Xenopus laevis Perilipin (plin2.S) [A0A8J1LRV4]

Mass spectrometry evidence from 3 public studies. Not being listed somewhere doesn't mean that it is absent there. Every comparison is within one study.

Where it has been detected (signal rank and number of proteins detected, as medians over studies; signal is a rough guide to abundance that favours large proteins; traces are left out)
oocytes; #290 of 5100 (1 study)
D11 blastomere; #110 of 430 (1 study)
animal cap blastomeres; #410 of 740 (1 study)